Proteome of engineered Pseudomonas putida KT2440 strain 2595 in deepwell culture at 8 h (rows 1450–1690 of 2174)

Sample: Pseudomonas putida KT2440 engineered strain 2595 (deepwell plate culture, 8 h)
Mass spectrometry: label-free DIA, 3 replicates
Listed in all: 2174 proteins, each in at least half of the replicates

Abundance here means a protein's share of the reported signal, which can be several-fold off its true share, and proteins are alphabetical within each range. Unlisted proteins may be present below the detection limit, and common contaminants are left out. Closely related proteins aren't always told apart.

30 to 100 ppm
Gene	Name
aroE	Shikimate dehydrogenase (NADP(+))
aruF	Arginine N-succinyltransferase
braF	Branched-chain amino acid ABC transporter, ATP-binding protein
braG	Branched-chain amino acid ABC transporter, ATP-binding protein
cadA-2	Cadmium translocating P-type ATPase
ccmF	Cytochrome c-type biogenesis protein CcmF
cmaX	CmaX protein
cmoA	Carboxy-S-adenosyl-L-methionine synthase
cobI	Precorrin-2 C20-methyltransferase
cobJ	Precorrin-3B C17-methyltransferase
colR	DNA-binding response regulator ColR
cysE	Serine O-acetyltransferase
dnaQ	DNA polymerase III, epsilon subunit
dppB	Dipeptide ABC transporter, permease protein
dppF	Dipeptide ABC transporter, ATP-binding protein
dut	Deoxyuridine 5'-triphosphate nucleotidohydrolase
exbB	Ferric siderophore transport system protein ExbB
fdxA	Ferredoxin 1
fis	DNA-binding protein Fis
flgI	Flagellar P-ring protein
flgK	Flagellar hook-associated protein FlgK
fliA	RNA polymerase sigma factor FliA
fliF	Flagellar M-ring protein
ftsE	Cell division ABC transporter, ATP-binding protein FtsE
ftsK	DNA translocase FtsK
gad	Guanine aminohydrolase
gcvP1	Glycine dehydrogenase (decarboxylating) 1
gmhB	D-glycero-beta-D-manno-heptose-1,7-bisphosphate 7-phosphatase
hisE	Phosphoribosyl-ATP pyrophosphatase
hmp	Flavohemoprotein
htpX	Protease HtpX
kdpD	Histidine kinase
kdtA	3-deoxy-D-manno-octulosonic-acid transferase
lipB	Octanoyltransferase
lnt	Apolipoprotein N-acyltransferase
lolC	Lipoprotein releasing system, permease protein
lolD	Lipoprotein-releasing system ATP-binding protein LolD
lptC	Lipopolysaccharide export system protein LptC
lpxB	Lipid-A-disaccharide synthase
mcpA	Methyl-accepting chemotaxis protein McpA
mexT	Transcriptional regulator MexT
mioC	MioC protein
moaB-1	Molybdenum cofactor biosynthesis protein B
moeA	Molybdopterin biosynthesis MoeA protein
motA	Flagellar motor protein MotA
mrcB	Penicillin-binding protein 1B
mutM	Formamidopyrimidine-DNA glycosylase
opgH	Glucans biosynthesis glucosyltransferase H
pcaC	4-carboxymuconolactone decarboxylase
potI	Putrescine ABC transporter, permease protein
PP_0058	1-acyl-sn-glycerol-3-phosphate acyltransferase, putative
PP_0130	N-acetylmuramoyl-L-alanine amidase family protein
PP_0182	Uncharacterized protein
PP_0263	Sigma-54 dependent response regulator
PP_0285	Probable Fe(2+)-trafficking protein
PP_0318	DUF904 domain-containing protein
PP_0354	CBS domain protein
PP_0383	Tryptophan 2-monooxygenase, putative
PP_0411	Polyamine-transporting ATPase
PP_0416	Phosphoglycolate phosphatase
PP_0423	BPL/LPL catalytic domain-containing protein
PP_0488	Oxidoreductase, short chain dehydrogenase/reductase family
PP_0509	Uncharacterized protein
PP_0599	PqiB family protein
PP_0624	Laccase domain protein
PP_0673	Uncharacterized protein
PP_0695	Uncharacterized protein
PP_0756	Phospholipid/glycerol acyltransferase domain-containing protein
PP_0837	Regulator of flagellation
PP_0841	Rrf2 family protein
PP_0847	Ferredoxin, 2Fe-2S
PP_0919	ATPase
PP_0938	YhdP central domain-containing protein
PP_0983	LPS export ABC transporter permease LptG
PP_1058	peptidoglycan glycosyltransferase
PP_1078	ABC transporter, ATP-binding protein, putative
PP_1087	Outer membrane protein, OmpA family
PP_1126	Hydrolase, putative
PP_1191	S4 domain protein
PP_1212	Conserved domain protein
PP_1269	Universal stress protein family
PP_1349	Corrinoid adenosyltransferase
PP_1370	Glycosyl transferase, group 1 family protein
PP_1373	Low-affinity inorganic phosphate transporter
PP_1397	Uncharacterized protein
PP_1453	MutT/nudix family protein
PP_1500	Lipoprotein, putative
PP_1507	tRNA threonylcarbamoyladenosine biosynthesis protein TsaB
PP_1519	Lipoprotein, putative
PP_1523	Uncharacterized protein
PP_1549	Transcriptional regulator, Cro/CI family
PP_1628	CinA domain protein
PP_1648	Uncharacterized protein
PP_1657	MazG family protein
PP_1668	DnaA family protein
PP_1686	Glutathione peroxidase
PP_1722	ABC transporter, ATP-binding protein
PP_1738	Serine/threonine protein kinase
PP_1743	Sodium:solute symporter family protein
PP_1793	Glycosyl transferase, group 2 family protein
PP_1878	Uncharacterized protein
PP_1921	Restriction endonuclease type IV Mrr domain-containing protein
PP_1958	Uncharacterized protein
PP_1968	Transcriptional regulator, TetR family
PP_1970	Lipoprotein, putative
PP_2103	Uncharacterized protein
PP_2147	Peptidoglycan-binding protein CsiV
PP_2223	Uncharacterized protein
PP_2258	Sensory box protein
PP_2305	PNPLA domain-containing protein
PP_2330	ATP-grasp domain-containing protein
PP_2332	Retropepsin-like aspartic endopeptidase domain-containing protein
PP_2345	PepSY domain-containing protein
PP_2448	Gamma-glutamylputrescine oxidase
PP_2450	GTP pyrophosphokinase
PP_2460	Inosine-uridine preferring nucleoside hydrolase
PP_2568	Ring-cleaving dioxygenase
PP_2806	Transcriptional regulator, TetR family
PP_3024	ATP-binding protein
PP_3135	Glycosyl transferase, putative
PP_3139	Glycosyl transferase, group 1 family protein
PP_3140	Glycosyl transferase, group 2 family protein
PP_3156	Universal stress protein family
PP_3291	Metallo-beta-lactamase family protein
PP_3364	Response regulator
PP_3406	Acetyltransferase, GNAT family
PP_3546	Sensory box histidine kinase/response regulator
PP_3591	Malate dehydrogenase, putative
PP_3610	DNA alkylation repair protein
PP_3623	Cytochrome c family protein
PP_3627	Uncharacterized protein
PP_3629	PhnB-like domain-containing protein
PP_3998	Glutathione S-transferase domain protein
PP_4013	MutT/nudix family protein
PP_4065	3-methylcrotonyl-CoA carboxylase, beta subunit, putative
PP_4199	Lipoprotein, putative
PP_4204	Transcriptional regulator, Cro/CI family
PP_4277	Transcriptional regulator, GntR family
PP_4308	Transcriptional regulator, AsnC family
PP_4316	D-isomer specific 2-hydroxyacid dehydrogenase family protein
PP_4334	ParA family protein
PP_4476	Topoisomerase II
PP_4554	Activator of Hsp90 ATPase homologue 1/2-like C-terminal domain-containing protein
PP_4563	S1 motif domain-containing protein
PP_4689	Heme/hemin ABC transporter, periplasmic heme/hemin-binding protein
PP_4804	Lipoprotein, rare lipoprotein A family
PP_4814	ATP-dependent protease La domain protein
PP_4872	UPF0313 protein PP_4872
PP_4886	Hcp1 family type VI secretion system effector
PP_4904	Motility protein, MotB family
PP_4905	Motility protein, MotA family
PP_4933	Metal ABC transporter ATPase
PP_4940	Glycosyltransferase
PP_4943	Glycosyl transferase, putative
PP_4969	DUF1090 domain-containing protein
PP_5012	Ubiquinone biosynthesis accessory factor UbiJ
PP_5057	Peptidase, M23/M37 family
PP_5101	Oxygen-independent coproporphyrinogen III oxidase, putative
PP_5105	Sulfur carrier protein ThiS
PP_5120	Aldehyde dehydrogenase
PP_5126	HDOD domain-containing protein
PP_5174	Efflux membrane fusion protein, RND family
PP_5175	HlyD family secretion protein
PP_5205	EVE domain-containing protein
PP_5273	Oxidoreductase, putative
PP_5389	Isoprenylcysteine carboxyl methyltransferase
PP_5400	IrrE N-terminal-like domain-containing protein
pstS	Phosphate ABC transporter, periplasmic phosphate-binding protein
pxpA2	5-oxoprolinase subunit A 2
queC	7-cyano-7-deazaguanine synthase
rarD-3	RarD protein
rlmH	Ribosomal RNA large subunit methyltransferase H
rsmB	Ribosomal RNA small subunit methyltransferase B
sbcD	Exonuclease SbcD
sdhE	FAD assembly factor SdhE
selU	tRNA 2-selenouridine synthase
tauA	Taurine ABC transporter, periplasmic taurine-binding protein
ttgR	Probable HTH-type transcriptional regulator TtgR
uvrB	UvrABC system protein B
uvrC	UvrABC system protein C
wbpY	Glycosyl transferase WbpY
xdhA	Xanthine dehydrogenase, XdhA subunit
xseB	Exodeoxyribonuclease 7 small subunit
zwf-3	Glucose-6-phosphate 1-dehydrogenase

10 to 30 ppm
Gene name	Name
aapJ	General amino acid ABC transporter, periplasmic binding protein
aroK	Shikimate kinase
arsC-2	Arsenate reductase
bglX	Periplasmic beta-glucosidase
bioF	8-amino-7-oxononanoate synthase
clpS	ATP-dependent Clp protease adapter protein ClpS
dsrE	DsrE protein
estC	Carboxylesterase
fadA	3-ketoacyl-CoA thiolase
fadH	2,4-dienoyl-CoA reductase FadH
flgL	Flagellar hook-associated protein FlgL
folA	Dihydrofolate reductase
hutH	Histidine ammonia-lyase
ldhA	D-lactate dehydrogenase
mtnA	Methylthioribose-1-phosphate isomerase
pgi1	Glucose-6-phosphate isomerase 1
PP_0052	Metallo-beta-lactamase family protein
PP_0063	Lipid A biosynthesis lauroyl acyltransferase, putative
PP_0141	ABC transporter, ATP-binding protein, putative
PP_0536	Hemerythrin-like domain-containing protein
PP_0580	MaoC domain protein
PP_1013	Histidine kinase
PP_1262	Transcriptional regulator, LysR family
PP_1498	Lipoprotein, putative
PP_1503	DUF4398 domain-containing protein
PP_1531	Glutathione-dependent thiol reductase
PP_1838	Sulfatase N-terminal domain-containing protein
PP_2102	Deoxyguanosinetriphosphate triphosphohydrolase, putative
PP_2195	Periplasmic polyamine-binding protein, putative
PP_2533	D-isomer specific 2-hydroxyacid dehydrogenase family protein
PP_2745	Universal stress protein family
PP_3104	Uncharacterized protein
PP_3238	Transcriptional regulator PyrR, putative
PP_3757	Response regulator
PP_4115	Uncharacterized protein
PP_4313	Peptidyl-prolyl cis-trans isomerase
PP_4483	Basic amino acid ABC transporter, ATP-binding protein
PP_4521	Aerotaxis receptor, putative
PP_4542	ABC transporter, ATP-binding protein/permease protein, putative
PP_4574	VWA domain-containing protein
PP_4619	Maleylacetoacetate isomerase, putative
PP_4692	Aminotransferase, class I
PP_4785	Sel1 repeat family protein
PP_4871	Cytokinin riboside 5'-monophosphate phosphoribohydrolase
PP_4921	Transporter, NCS1 nucleoside transporter family
PP_4985	Ribosomal RNA small subunit methyltransferase E
PP_5114	Ribosomal RNA small subunit methyltransferase D
PP_5259	Transcriptional regulator, LysR family
PP_5345	Acetyltransferase, GNAT family
pth	Peptidyl-tRNA hydrolase
purN	Phosphoribosylglycinamide formyltransferase
rep	ATP-dependent DNA helicase Rep
ruvB	Holliday junction branch migration complex subunit RuvB
sspB	Stringent starvation protein B
tsaC	Threonylcarbamoyl-AMP synthase
ydiU	Protein nucleotidyltransferase YdiU
zwf-2	Glucose-6-phosphate 1-dehydrogenase